## N-Lactoyl isoleucine

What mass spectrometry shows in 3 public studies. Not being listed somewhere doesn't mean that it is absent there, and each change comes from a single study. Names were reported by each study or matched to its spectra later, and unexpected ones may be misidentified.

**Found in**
blood plasma (Homo sapiens) | 1 study
stomach contents (Mus musculus) | 1 study
proximal small intestine contents (Mus musculus) | 1 study
mid small intestine contents (Mus musculus) | 1 study
distal small intestine contents (Mus musculus) | 1 study
rumen fluid (Ovis aries) | 1 study

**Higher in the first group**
luminal contents of the cecum of C57BL/6 mice; amoxicillin vs vehicle: 23× (n=6)
luminal contents of the colon of C57BL/6 mice; amoxicillin vs vehicle: 8.6× (n=5)

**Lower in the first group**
luminal contents of the distal small intestine of C57BL/6 mice; amoxicillin vs vehicle: 1.8× (n=6)